**Chlamydomonas reinhardtii ppa2 – Soluble inorganic pyrophosphatase 2**

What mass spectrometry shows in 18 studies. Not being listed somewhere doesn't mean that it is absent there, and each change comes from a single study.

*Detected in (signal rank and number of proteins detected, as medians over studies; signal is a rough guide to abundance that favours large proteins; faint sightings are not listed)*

* cultured cells [no. 330 of 2600 (17 studies, middle half 180 to 580)]

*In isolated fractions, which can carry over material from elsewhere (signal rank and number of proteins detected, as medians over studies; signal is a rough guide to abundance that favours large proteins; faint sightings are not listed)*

* cultured cells, thylakoids [no. 510 of 2200 (1 study)]

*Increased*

* stt7 knockout vs wild type, in Chlamydomonas reinhardtii cells: 1.5× (n=4)

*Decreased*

* very low CO2 (24 h) vs high CO2, in wild type, in Chlamydomonas reinhardtii CC-4349 cells grown photoautotrophically: 1.7× (n=6)